Small molecules identified in cider made from Fuji apples (Malus domestica)

Cider pressed from Fuji apples was extracted with methanol and analysed by reversed-phase liquid chromatography with tandem mass spectrometry in positive ion mode. Samples from the different fermentation time points are pooled here. Compounds were named by matching their fragment spectra to reference libraries, so the list covers only molecules that ionise well and have library spectra. It is far from a complete inventory of the drink.

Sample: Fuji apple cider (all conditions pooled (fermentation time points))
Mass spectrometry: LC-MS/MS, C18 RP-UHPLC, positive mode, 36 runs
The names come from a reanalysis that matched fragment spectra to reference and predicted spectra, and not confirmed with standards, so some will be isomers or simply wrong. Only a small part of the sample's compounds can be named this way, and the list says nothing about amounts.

Pyridoxine; found in 14 of 36 runs
Phenylalanine; found in 9 of 36 runs
Indolelactic acid; found in 5 of 36 runs
Pantothenic acid; found in 5 of 36 runs
Tryptophan; found in 3 of 36 runs
Tetrahydroharman-3-carboxylic acid; found in 2 of 36 runs

Most of the named compounds are B vitamins (pyridoxine, pantothenic acid) or aromatic amino acids and their derivatives. Indolelactic acid and tetrahydroharman-3-carboxylic acid both derive from tryptophan; the latter forms when tryptophan condenses with aldehydes, which is typical of fermented foods and fruit products. Sugars, organic acids and polyphenols that dominate apple juice are not among the names matched here.